## Putative triphosphatase YjbK (yjbK), Bacillus subtilis

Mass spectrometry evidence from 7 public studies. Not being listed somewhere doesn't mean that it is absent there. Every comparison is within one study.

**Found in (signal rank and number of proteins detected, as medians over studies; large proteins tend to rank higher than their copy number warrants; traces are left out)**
spores and germinating cells; rank 600 of 1500 (1 study)
spores; rank 760 of 1300 (1 study)
cultured cells; rank 950 of 1700 (4 studies, 850 to 1100)
pellicle biofilm; rank 1400 of 2500 (1 study)